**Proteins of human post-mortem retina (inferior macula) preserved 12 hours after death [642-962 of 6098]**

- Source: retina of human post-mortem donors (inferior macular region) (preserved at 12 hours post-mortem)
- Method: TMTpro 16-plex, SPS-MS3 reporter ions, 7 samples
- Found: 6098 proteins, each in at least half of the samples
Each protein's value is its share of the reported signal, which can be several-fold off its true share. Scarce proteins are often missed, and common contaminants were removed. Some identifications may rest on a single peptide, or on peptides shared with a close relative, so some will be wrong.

| Rank | Gene | Name | Abundance (%) |
| --- | --- | --- | --- |
| 642 | SEC31A | Protein transport protein Sec31A | 0.031 |
| 643 | RUFY3 | Protein RUFY3 | 0.031 |
| 644 | FGB | Fibrinogen beta chain | 0.031 |
| 645 | RPL10A | Large ribosomal subunit protein uL1 | 0.031 |
| 646 | SERPINF1 | Pigment epithelium-derived factor | 0.031 |
| 647 | COX6C | Cytochrome c oxidase subunit 6C | 0.031 |
| 648 | TNR | Tenascin-R | 0.031 |
| 649 | EIF3L | Eukaryotic translation initiation factor 3 subunit L | 0.031 |
| 650 | EEF1B2 | Elongation factor 1-beta | 0.031 |
| 651 | CALB1 | Calbindin | 0.031 |
| 652 | H2AC20 | Histone H2A type 2-C | 0.03 |
| 653 | EIF3A | Eukaryotic translation initiation factor 3 subunit A | 0.03 |
| 654 | PSMC5 | 26S proteasome regulatory subunit 8 | 0.03 |
| 655 | SAMM50 | Sorting and assembly machinery component 50 homolog | 0.03 |
| 656 | PCBP3 | Poly(rC)-binding protein 3 | 0.03 |
| 657 | RPL35A | Large ribosomal subunit protein eL33 | 0.03 |
| 658 | RPL13A | Large ribosomal subunit protein uL13 | 0.03 |
| 659 | RNH1 | Ribonuclease inhibitor | 0.03 |
| 660 | NDUFA7 | NADH dehydrogenase [ubiquinone] 1 alpha subcomplex subunit 7 | 0.03 |
| 661 | RAC1 | Ras-related C3 botulinum toxin substrate 1 | 0.03 |
| 662 | LAMA5 | Laminin subunit alpha-5 | 0.03 |
| 663 | BIN1 | Myc box-dependent-interacting protein 1 | 0.03 |
| 664 | RPL31 | Large ribosomal subunit protein eL31 | 0.03 |
| 665 | AFG3L2 | Mitochondrial inner membrane m-AAA protease component AFG3L2 | 0.03 |
| 666 | KIF5B | Kinesin-1 heavy chain | 0.03 |
| 667 | PSMB2 | Proteasome subunit beta type-2 | 0.03 |
| 668 | LARS1 | Leucine--tRNA ligase, cytoplasmic | 0.03 |
| 669 | CAPN1 | Calpain-1 catalytic subunit | 0.03 |
| 670 | QARS1 | Glutamine--tRNA ligase | 0.03 |
| 671 | OPA1 | Dynamin-like GTPase OPA1, mitochondrial | 0.03 |
| 672 | STX1B | Syntaxin-1B | 0.03 |
| 673 | CP | Ceruloplasmin | 0.029 |
| 674 | SFXN1 | Sideroflexin-1 | 0.029 |
| 675 | SF3A1 | Splicing factor 3A subunit 1 | 0.029 |
| 676 | ARCN1 | Coatomer subunit delta | 0.029 |
| 677 | SRRT | Serrate RNA effector molecule homolog | 0.029 |
| 678 | PSMA2 | Proteasome subunit alpha type-2 | 0.029 |
| 679 | VAPA | Vesicle-associated membrane protein-associated protein A | 0.029 |
| 680 | H2BC26 | Histone H2B type 3-B | 0.029 |
| 681 | PTGES3 | Prostaglandin E synthase 3 | 0.029 |
| 682 | IMPA1 | Inositol monophosphatase 1 | 0.029 |
| 683 | ANXA4 | Annexin A4 | 0.029 |
| 684 | ARF5 | ADP-ribosylation factor 5 | 0.029 |
| 685 | WARS1 | Tryptophan--tRNA ligase, cytoplasmic | 0.029 |
| 686 | LRRC59 | Leucine-rich repeat-containing protein 59 | 0.028 |
| 687 | TJP2 | Tight junction protein 2 | 0.028 |
| 688 | TBC1D24 | TBC1 domain family member 24 | 0.028 |
| 689 | PSMB4 | Proteasome subunit beta type-4 | 0.028 |
| 690 | PUF60 | Poly(U)-binding-splicing factor PUF60 | 0.028 |
| 691 | MYEF2 | Myelin expression factor 2 | 0.028 |
| 692 | HDGFL3 | Hepatoma-derived growth factor-related protein 3 | 0.028 |
| 693 | NDUFB3 | NADH dehydrogenase [ubiquinone] 1 beta subcomplex subunit 3 | 0.028 |
| 694 | RPA1 | Replication protein A 70 kDa DNA-binding subunit | 0.028 |
| 695 | LZTFL1 | Leucine zipper transcription factor-like protein 1 | 0.028 |
| 696 | NCBP1 | Nuclear cap-binding protein subunit 1 | 0.028 |
| 697 | CPT2 | Carnitine O-palmitoyltransferase 2, mitochondrial | 0.028 |
| 698 | PPA2 | Inorganic pyrophosphatase 2, mitochondrial | 0.028 |
| 699 | SLC25A6 | ADP/ATP translocase 3 | 0.028 |
| 700 | THY1 | Thy-1 membrane glycoprotein | 0.028 |
| 701 | RAB2A | Ras-related protein Rab-2A | 0.028 |
| 702 | VAMP2 | Vesicle-associated membrane protein 2 | 0.028 |
| 703 | NDUFB7 | NADH dehydrogenase [ubiquinone] 1 beta subcomplex subunit 7 | 0.028 |
| 704 | CIRBP | Cold-inducible RNA-binding protein | 0.028 |
| 705 | SNCG | Gamma-synuclein | 0.028 |
| 706 | ATP5MG | ATP synthase F(0) complex subunit g, mitochondrial | 0.028 |
| 707 | HSD17B4 | Peroxisomal multifunctional enzyme type 2 | 0.028 |
| 708 | SH3BGRL | Adapter SH3BGRL | 0.028 |
| 709 | UBR4 | E3 ubiquitin-protein ligase UBR4 | 0.027 |
| 710 | ACAD9 | Complex I assembly factor ACAD9, mitochondrial | 0.027 |
| 711 | PHPT1 | 14 kDa phosphohistidine phosphatase | 0.027 |
| 712 | DNAJA1 | DnaJ homolog subfamily A member 1 | 0.027 |
| 713 | RAB18 | Ras-related protein Rab-18 | 0.027 |
| 714 | ATP2B2 | Plasma membrane calcium-transporting ATPase 2 | 0.027 |
| 715 | L1CAM | Neural cell adhesion molecule L1 | 0.027 |
| 716 | FTH1 | Ferritin heavy chain | 0.027 |
| 717 | SEPTIN8 | Septin-8 | 0.027 |
| 718 | NAPG | Gamma-soluble NSF attachment protein | 0.027 |
| 719 | CDC42 | Cell division control protein 42 homolog | 0.027 |
| 720 | ATP2B1 | Plasma membrane calcium-transporting ATPase 1 | 0.027 |
| 721 | EIF4A2 | Eukaryotic initiation factor 4A-II | 0.027 |
| 722 | CHD4 | Chromodomain-helicase-DNA-binding protein 4 | 0.027 |
| 723 | ACOT7 | Cytosolic acyl coenzyme A thioester hydrolase | 0.027 |
| 724 | ACADVL | Very long-chain specific acyl-CoA dehydrogenase, mitochondrial | 0.027 |
| 725 | DNAJC8 | DnaJ homolog subfamily C member 8 | 0.027 |
| 726 | NME2 | Nucleoside diphosphate kinase B | 0.027 |
| 727 | ALDH1L1 | Cytosolic 10-formyltetrahydrofolate dehydrogenase | 0.026 |
| 728 | PTMA | Prothymosin alpha | 0.026 |
| 729 | PYGM | Glycogen phosphorylase, muscle form | 0.026 |
| 730 | CRYZ | Quinone oxidoreductase | 0.026 |
| 731 | REEP5 | Receptor expression-enhancing protein 5 | 0.026 |
| 732 | MYO1B | Unconventional myosin-Ib | 0.026 |
| 733 | EML1 | Echinoderm microtubule-associated protein-like 1 | 0.026 |
| 734 | MAPRE3 | Microtubule-associated protein RP/EB family member 3 | 0.026 |
| 735 | PPM1A | Protein phosphatase 1A | 0.026 |
| 736 | MIF | Macrophage migration inhibitory factor | 0.026 |
| 737 | NDUFS6 | NADH dehydrogenase [ubiquinone] iron-sulfur protein 6, mitochondrial | 0.026 |
| 738 | ERP44 | Endoplasmic reticulum resident protein 44 | 0.026 |
| 739 | CAPZA2 | F-actin-capping protein subunit alpha-2 | 0.026 |
| 740 | CSNK2A1 | Casein kinase II subunit alpha | 0.026 |
| 741 | RALY | RNA-binding protein Raly | 0.026 |
| 742 | C1QBP | Complement component 1 Q subcomponent-binding protein, mitochondrial | 0.026 |
| 743 | PANK4 | 4'-phosphopantetheine phosphatase | 0.026 |
| 744 | TPPP | Tubulin polymerization-promoting protein | 0.026 |
| 745 | COMT | Catechol O-methyltransferase | 0.026 |
| 746 | SF3A3 | Splicing factor 3A subunit 3 | 0.026 |
| 747 | CACYBP | Calcyclin-binding protein | 0.026 |
| 748 | TRIM2 | Tripartite motif-containing protein 2 | 0.026 |
| 749 | NIT2 | Omega-amidase NIT2 | 0.026 |
| 750 | LIN7A | Protein lin-7 homolog A | 0.026 |
| 751 | HSD17B10 | 3-hydroxyacyl-CoA dehydrogenase type-2 | 0.026 |
| 752 | PREPL | Prolyl endopeptidase-like | 0.026 |
| 753 | DDT | D-dopachrome decarboxylase | 0.026 |
| 754 | NTM | Neurotrimin | 0.025 |
| 755 | HSPH1 | Heat shock protein 105 kDa | 0.025 |
| 756 | EWSR1 | RNA-binding protein EWS | 0.025 |
| 757 | USP9X | Ubiquitin carboxyl-terminal hydrolase 9X | 0.025 |
| 758 | COPS2 | COP9 signalosome complex subunit 2 | 0.025 |
| 759 | RBM14 | RNA-binding protein 14 | 0.025 |
| 760 | EIF3B | Eukaryotic translation initiation factor 3 subunit B | 0.025 |
| 761 | HNRNPF | Heterogeneous nuclear ribonucleoprotein F | 0.025 |
| 762 | CISD2 | CDGSH iron-sulfur domain-containing protein 2 | 0.025 |
| 763 | PRKAR1A | cAMP-dependent protein kinase type I-alpha regulatory subunit | 0.025 |
| 764 | SND1 | Staphylococcal nuclease domain-containing protein 1 | 0.025 |
| 765 | RAB3A | Ras-related protein Rab-3A | 0.025 |
| 766 | COX5A | Cytochrome c oxidase subunit 5A, mitochondrial | 0.025 |
| 767 | PRXL2A | Peroxiredoxin-like 2A | 0.025 |
| 768 | ABCA8 | ABC-type organic anion transporter ABCA8 | 0.025 |
| 769 | DYNC1LI1 | Cytoplasmic dynein 1 light intermediate chain 1 | 0.025 |
| 770 | TFAM | Transcription factor A, mitochondrial | 0.025 |
| 771 | ANK3 | Ankyrin-3 | 0.025 |
| 772 | TPP1 | Tripeptidyl-peptidase 1 | 0.025 |
| 773 | PRPS1 | Ribose-phosphate pyrophosphokinase 1 | 0.025 |
| 774 | FGA | Fibrinogen alpha chain | 0.025 |
| 775 | PROM1 | Prominin-1 | 0.025 |
| 776 | ALDH4A1 | Delta-1-pyrroline-5-carboxylate dehydrogenase, mitochondrial | 0.025 |
| 777 | UQCRQ | Cytochrome b-c1 complex subunit 8 | 0.025 |
| 778 | EIF2S3 | Eukaryotic translation initiation factor 2 subunit 3 | 0.025 |
| 779 | CRYL1 | Lambda-crystallin homolog | 0.025 |
| 780 | IDH2 | Isocitrate dehydrogenase [NADP], mitochondrial | 0.025 |
| 781 | SV2A | Synaptic vesicle glycoprotein 2A | 0.024 |
| 782 | TTR | Transthyretin | 0.024 |
| 783 | GET3 | ATPase GET3 | 0.024 |
| 784 | PFKFB2 | 6-phosphofructo-2-kinase/fructose-2,6-bisphosphatase 2 | 0.024 |
| 785 | GNAI2 | Guanine nucleotide-binding protein G(i) subunit alpha-2 | 0.024 |
| 786 | RALA | Ras-related protein Ral-A | 0.024 |
| 787 | ME2 | NAD-dependent malic enzyme, mitochondrial | 0.024 |
| 788 | EEF1E1 | Eukaryotic translation elongation factor 1 epsilon-1 | 0.024 |
| 789 | SLC3A2 | Amino acid transporter heavy chain SLC3A2 | 0.024 |
| 790 | NUCB1 | Nucleobindin-1 | 0.024 |
| 791 | CUL4B | Cullin-4B | 0.024 |
| 792 | MTHFD1 | C-1-tetrahydrofolate synthase, cytoplasmic | 0.024 |
| 793 | RDH11 | Retinol dehydrogenase 11 | 0.024 |
| 794 | GNAZ | Guanine nucleotide-binding protein G(z) subunit alpha | 0.024 |
| 795 | SUMO3 | Small ubiquitin-related modifier 3 | 0.024 |
| 796 | TRAP1 | Heat shock protein 75 kDa, mitochondrial | 0.024 |
| 797 | H1-0 | Histone H1.0 | 0.024 |
| 798 | NDUFB6 | NADH dehydrogenase [ubiquinone] 1 beta subcomplex subunit 6 | 0.024 |
| 799 | PITHD1 | PITH domain-containing protein 1 | 0.024 |
| 800 | PBXIP1 | Pre-B-cell leukemia transcription factor-interacting protein 1 | 0.024 |
| 801 | HINT1 | Adenosine 5'-monophosphoramidase HINT1 | 0.024 |
| 802 | MAPRE1 | Microtubule-associated protein RP/EB family member 1 | 0.024 |
| 803 | PDXK | Pyridoxal kinase | 0.024 |
| 804 | NCEH1 | Neutral cholesterol ester hydrolase 1 | 0.024 |
| 805 | KLC1 | Kinesin light chain 1 | 0.024 |
| 806 | HNRNPH3 | Heterogeneous nuclear ribonucleoprotein H3 | 0.024 |
| 807 | UBA3 | NEDD8-activating enzyme E1 catalytic subunit | 0.024 |
| 808 | SNCB | Beta-synuclein | 0.024 |
| 809 | NOP58 | Nucleolar protein 58 | 0.024 |
| 810 | ACIN1 | Apoptotic chromatin condensation inducer in the nucleus | 0.024 |
| 811 | RAB10 | Ras-related protein Rab-10 | 0.024 |
| 812 | DCLK1 | Serine/threonine-protein kinase DCLK1 | 0.023 |
| 813 | HNRNPUL1 | Heterogeneous nuclear ribonucleoprotein U-like protein 1 | 0.023 |
| 814 | U2AF2 | Splicing factor U2AF 65 kDa subunit | 0.023 |
| 815 | CNN3 | Calponin-3 | 0.023 |
| 816 | NDUFS8 | NADH dehydrogenase [ubiquinone] iron-sulfur protein 8, mitochondrial | 0.023 |
| 817 | LPCAT1 | Lysophosphatidylcholine acyltransferase 1 | 0.023 |
| 818 | HAGH | Hydroxyacylglutathione hydrolase, mitochondrial | 0.023 |
| 819 | CMPK1 | UMP-CMP kinase | 0.023 |
| 820 | SUPT16H | FACT complex subunit SPT16 | 0.023 |
| 821 | CHCHD3 | MICOS complex subunit MIC19 | 0.023 |
| 822 | ARPC2 | Actin-related protein 2/3 complex subunit 2 | 0.023 |
| 823 | SRP14 | Signal recognition particle 14 kDa protein | 0.023 |
| 824 | LAMC1 | Laminin subunit gamma-1 | 0.023 |
| 825 | SUB1 | Activated RNA polymerase II transcriptional coactivator p15 | 0.023 |
| 826 | PFN2 | Profilin-2 | 0.023 |
| 827 | ATP2B4 | Plasma membrane calcium-transporting ATPase 4 | 0.023 |
| 828 | NDUFC2 | NADH dehydrogenase [ubiquinone] 1 subunit C2 | 0.023 |
| 829 | MAGOH | Protein mago nashi homolog | 0.023 |
| 830 | LASP1 | LIM and SH3 domain protein 1 | 0.023 |
| 831 | IQGAP1 | Ras GTPase-activating-like protein IQGAP1 | 0.023 |
| 832 | RPL27A | Large ribosomal subunit protein uL15 | 0.023 |
| 833 | EIF4A1 | Eukaryotic initiation factor 4A-I | 0.023 |
| 834 | UBE2M | NEDD8-conjugating enzyme Ubc12 | 0.023 |
| 835 | TMED10 | Transmembrane emp24 domain-containing protein 10 | 0.023 |
| 836 | PITPNA | Phosphatidylinositol transfer protein alpha isoform | 0.023 |
| 837 | RAD23B | UV excision repair protein RAD23 homolog B | 0.023 |
| 838 | IPO7 | Importin-7 | 0.023 |
| 839 | RGR | RPE-retinal G protein-coupled receptor | 0.023 |
| 840 | MMUT | Methylmalonyl-CoA mutase, mitochondrial | 0.023 |
| 841 | PRPF6 | Pre-mRNA-processing factor 6 | 0.023 |
| 842 | THUMPD1 | THUMP domain-containing protein 1 | 0.023 |
| 843 | FBXO22 | F-box only protein 22 | 0.023 |
| 844 | RPL12 | Large ribosomal subunit protein uL11 | 0.022 |
| 845 | NDUFA4 | Cytochrome c oxidase subunit NDUFA4 | 0.022 |
| 846 | PRKRA | Interferon-inducible double-stranded RNA-dependent protein kinase activator A | 0.022 |
| 847 | HMGN1 | Non-histone chromosomal protein HMG-14 | 0.022 |
| 848 | GRIPAP1 | GRIP1-associated protein 1 | 0.022 |
| 849 | RNPEP | Aminopeptidase B | 0.022 |
| 850 | USP14 | Ubiquitin carboxyl-terminal hydrolase 14 | 0.022 |
| 851 | NHERF1 | Na(+)/H(+) exchange regulatory cofactor NHE-RF1 | 0.022 |
| 852 | AMPD2 | AMP deaminase 2 | 0.022 |
| 853 | IGHA1 | Immunoglobulin heavy constant alpha 1 | 0.022 |
| 854 | GPD2 | Glycerol-3-phosphate dehydrogenase, mitochondrial | 0.022 |
| 855 | EEA1 | Early endosome antigen 1 | 0.022 |
| 856 | KHDRBS1 | KH domain-containing, RNA-binding, signal transduction-associated protein 1 | 0.022 |
| 857 | RPL10 | Large ribosomal subunit protein uL16 | 0.022 |
| 858 | PPP3R1 | Calcineurin subunit B type 1 | 0.022 |
| 859 | SARS1 | Serine--tRNA ligase, cytoplasmic | 0.022 |
| 860 | PTGR2 | Prostaglandin reductase 2 | 0.022 |
| 861 | CA1 | Carbonic anhydrase 1 | 0.022 |
| 862 | RRBP1 | Ribosome-binding protein 1 | 0.022 |
| 863 | UBLCP1 | Ubiquitin-like domain-containing CTD phosphatase 1 | 0.022 |
| 864 | CTNNB1 | Catenin beta-1 | 0.022 |
| 865 | AGPAT3 | 1-acyl-sn-glycerol-3-phosphate acyltransferase gamma | 0.022 |
| 866 | SV2B | Synaptic vesicle glycoprotein 2B | 0.022 |
| 867 | SRSF3 | Serine/arginine-rich splicing factor 3 | 0.022 |
| 868 | HTATSF1 | 17S U2 SnRNP complex component HTATSF1 | 0.022 |
| 869 | PSMC4 | 26S proteasome regulatory subunit 6B | 0.022 |
| 870 | PACSIN2 | Protein kinase C and casein kinase substrate in neurons protein 2 | 0.022 |
| 871 | SEC23A | Protein transport protein Sec23A | 0.022 |
| 872 | RPS9 | Small ribosomal subunit protein uS4 | 0.022 |
| 873 | HNRNPA0 | Heterogeneous nuclear ribonucleoprotein A0 | 0.022 |
| 874 | SLMAP | Sarcolemmal membrane-associated protein | 0.021 |
| 875 | ABCD3 | ATP-binding cassette sub-family D member 3 | 0.021 |
| 876 | APOA1 | Apolipoprotein A-I | 0.021 |
| 877 | RBM39 | RNA-binding protein 39 | 0.021 |
| 878 | SNRNP70 | U1 small nuclear ribonucleoprotein 70 kDa | 0.021 |
| 879 | BAZ1B | Tyrosine-protein kinase BAZ1B | 0.021 |
| 880 | HMOX2 | Heme oxygenase 2 | 0.021 |
| 881 | RPS11 | Small ribosomal subunit protein uS17 | 0.021 |
| 882 | APMAP | Adipocyte plasma membrane-associated protein | 0.021 |
| 883 | CD59 | CD59 glycoprotein | 0.021 |
| 884 | NDUFA8 | NADH dehydrogenase [ubiquinone] 1 alpha subcomplex subunit 8 | 0.021 |
| 885 | CYCS | Cytochrome c | 0.021 |
| 886 | BUB3 | Mitotic checkpoint protein BUB3 | 0.021 |
| 887 | NAXE | NAD(P)H-hydrate epimerase | 0.021 |
| 888 | NDUFA12 | NADH dehydrogenase [ubiquinone] 1 alpha subcomplex subunit 12 | 0.021 |
| 889 | CNGA1 | Cyclic nucleotide-gated channel alpha-1 | 0.021 |
| 890 | AFDN | Afadin | 0.021 |
| 891 | CAV1 | Caveolin-1 | 0.021 |
| 892 | PITRM1 | Presequence protease, mitochondrial | 0.021 |
| 893 | LANCL1 | Glutathione S-transferase LANCL1 | 0.021 |
| 894 | LUC7L2 | Putative RNA-binding protein Luc7-like 2 | 0.021 |
| 895 | NDUFA13 | NADH dehydrogenase [ubiquinone] 1 alpha subcomplex subunit 13 | 0.021 |
| 896 | AAK1 | AP2-associated protein kinase 1 | 0.021 |
| 897 | RTN3 | Reticulon-3 | 0.021 |
| 898 | TXNL1 | Thioredoxin-like protein 1 | 0.021 |
| 899 | PSMB7 | Proteasome subunit beta type-7 | 0.021 |
| 900 | GNAS | Guanine nucleotide-binding protein G(s) subunit alpha isoforms XLas | 0.021 |
| 901 | PEA15 | Astrocytic phosphoprotein PEA-15 | 0.021 |
| 902 | KIF1A | Kinesin-like protein KIF1A | 0.021 |
| 903 | CLASP1 | CLIP-associating protein 1 | 0.021 |
| 904 | RBP1 | Retinol-binding protein 1 | 0.021 |
| 905 | ACYP2 | Acylphosphatase-2 | 0.021 |
| 906 | FTL | Ferritin light chain | 0.021 |
| 907 | NOP56 | Nucleolar protein 56 | 0.021 |
| 908 | TERF2IP | Telomeric repeat-binding factor 2-interacting protein 1 | 0.021 |
| 909 | HNRNPH1 | Heterogeneous nuclear ribonucleoprotein H | 0.021 |
| 910 | DUSP3 | Dual specificity protein phosphatase 3 | 0.02 |
| 911 | VSNL1 | Visinin-like protein 1 | 0.02 |
| 912 | RPL23 | Large ribosomal subunit protein uL14 | 0.02 |
| 913 | IDH3G | Isocitrate dehydrogenase [NAD] subunit gamma, mitochondrial | 0.02 |
| 914 | CDC37 | Hsp90 co-chaperone Cdc37 | 0.02 |
| 915 | CDC42BPB | Serine/threonine-protein kinase MRCK beta | 0.02 |
| 916 | ELAVL1 | ELAV-like protein 1 | 0.02 |
| 917 | EIF4G2 | Eukaryotic translation initiation factor 4 gamma 2 | 0.02 |
| 918 | BCL2L13 | Bcl-2-like protein 13 | 0.02 |
| 919 | DCPS | m7GpppX diphosphatase | 0.02 |
| 920 | NFASC | Neurofascin | 0.02 |
| 921 | NDUFS5 | NADH dehydrogenase [ubiquinone] iron-sulfur protein 5 | 0.02 |
| 922 | UBXN4 | UBX domain-containing protein 4 | 0.02 |
| 923 | LMAN1 | Protein ERGIC-53 | 0.02 |
| 924 | ANP32B | Acidic leucine-rich nuclear phosphoprotein 32 family member B | 0.02 |
| 925 | MYL6 | Myosin light polypeptide 6 | 0.02 |
| 926 | ASAH1 | Acid ceramidase | 0.02 |
| 927 | MAT2A | S-adenosylmethionine synthase isoform type-2 | 0.02 |
| 928 | HCFC1 | Host cell factor 1 | 0.02 |
| 929 | AKAP9 | A-kinase anchor protein 9 | 0.02 |
| 930 | SEPTIN9 | Septin-9 | 0.02 |
| 931 | HDLBP | Vigilin | 0.02 |
| 932 | COPS7A | COP9 signalosome complex subunit 7a | 0.02 |
| 933 | NAMPT | Nicotinamide phosphoribosyltransferase | 0.02 |
| 934 | TULP1 | Tubby-related protein 1 | 0.02 |
| 935 | RPL19 | Large ribosomal subunit protein eL19 | 0.02 |
| 936 | HNRNPAB | Heterogeneous nuclear ribonucleoprotein A/B | 0.02 |
| 937 | VPS29 | Vacuolar protein sorting-associated protein 29 | 0.02 |
| 938 | BZW2 | eIF5-mimic protein 1 | 0.02 |
| 939 | NACA | Nascent polypeptide-associated complex subunit alpha, muscle-specific form | 0.02 |
| 940 | GNB2 | Guanine nucleotide-binding protein G(I)/G(S)/G(T) subunit beta-2 | 0.02 |
| 941 | BCLAF1 | Bcl-2-associated transcription factor 1 | 0.02 |
| 942 | BPNT1 | 3'(2'),5'-bisphosphate nucleotidase 1 | 0.02 |
| 943 | SRI | Sorcin | 0.02 |
| 944 | CAPN2 | Calpain-2 catalytic subunit | 0.02 |
| 945 | PSMB3 | Proteasome subunit beta type-3 | 0.02 |
| 946 | DPP3 | Dipeptidyl peptidase 3 | 0.02 |
| 947 | NRCAM | Neuronal cell adhesion molecule | 0.02 |
| 948 | COX7C | Cytochrome c oxidase subunit 7C, mitochondrial | 0.02 |
| 949 | GAP43 | Neuromodulin | 0.02 |
| 950 | RPS17 | Small ribosomal subunit protein eS17 | 0.02 |
| 951 | PTPA | Serine/threonine-protein phosphatase 2A activator | 0.02 |
| 952 | PPME1 | Protein phosphatase methylesterase 1 | 0.02 |
| 953 | GNB5 | Guanine nucleotide-binding protein subunit beta-5 | 0.02 |
| 954 | SAFB | Scaffold attachment factor B1 | 0.019 |
| 955 | ENOPH1 | Enolase-phosphatase E1 | 0.019 |
| 956 | NDUFS7 | NADH dehydrogenase [ubiquinone] iron-sulfur protein 7, mitochondrial | 0.019 |
| 957 | FLNB | Filamin-B | 0.019 |
| 958 | ACADM | Medium-chain specific acyl-CoA dehydrogenase, mitochondrial | 0.019 |
| 959 | ARL6IP5 | PRA1 family protein 3 | 0.019 |
| 960 | DNAJC6 | Auxilin | 0.019 |
| 961 | ATP1B3 | Sodium/potassium-transporting ATPase subunit beta-3 | 0.019 |
| 962 | FKBP8 | Peptidyl-prolyl cis-trans isomerase FKBP8 | 0.019 |